Title: Tryptophan synthase beta chain (trpB) in Francisella tularensis

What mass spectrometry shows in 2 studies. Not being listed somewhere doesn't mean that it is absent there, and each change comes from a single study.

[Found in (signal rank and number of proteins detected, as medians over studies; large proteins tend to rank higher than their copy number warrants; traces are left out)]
- cultured cells  #370 of 1300 (1 study)

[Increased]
- lpxD1 null mutant vs wild type, both at 18 °C — membrane-enriched fraction of Francisella tularensis subsp. novicida U112 cultures — 2-fold (n=3)
- lpxD1 null mutant vs wild type, both at 21 °C — membrane-enriched fraction of Francisella tularensis subsp. novicida U112 cultures — 2.7-fold (n=3)